**Glycine max LOC100788478 – AAA domain-containing protein**

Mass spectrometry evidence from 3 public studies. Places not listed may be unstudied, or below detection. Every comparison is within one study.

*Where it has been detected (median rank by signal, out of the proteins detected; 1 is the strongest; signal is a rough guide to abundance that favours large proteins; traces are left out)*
alternative protein food [no. 2400 of 4300 (1 study)]
root [no. 3000 of 5500 (1 study)]
leaf [no. 4900 of 7200 (1 study)]

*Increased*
roots including hypocotyl of 4-day-old soybean seedlings, flooding-tolerant mutant line; flooding (2 days) vs non-flooded, in mutant line: 1.5-fold (n=3)